**Amotl2 (Angiomotin-like protein 2), Rattus norvegicus**

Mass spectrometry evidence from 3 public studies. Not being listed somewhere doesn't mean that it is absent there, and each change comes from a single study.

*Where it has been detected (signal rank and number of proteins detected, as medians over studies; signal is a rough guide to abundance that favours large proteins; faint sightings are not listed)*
  cardiomyocytes [no. 1800 of 4000 (1 study)]

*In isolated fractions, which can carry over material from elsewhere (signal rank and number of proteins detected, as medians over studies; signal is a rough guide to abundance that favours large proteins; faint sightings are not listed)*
  NCI-H358 cells in decellularized lung scaffold, extracellular matrix extract (Homo sapiens with Rattus norvegicus) [no. 880 of 3000 (1 study)]

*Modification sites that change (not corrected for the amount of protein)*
  S54 phosphorylation (G3V735): differentiated rat L6 myotubes | thapsigargin vs untreated | quantified only in thapsigargin (n=4)
  S753 and/or S756 phosphorylation (G3V735): differentiated rat L6 myotubes | DNP vs untreated | 1.9-fold higher (n=4)
  S753 and/or S756 phosphorylation (G3V735): differentiated rat L6 myotubes | aripiprazole vs untreated | 1.9-fold higher (n=4)
  S753 and/or S756 phosphorylation (G3V735): differentiated rat L6 myotubes | hyperosmotic stress vs untreated | 1.6-fold higher (n=3)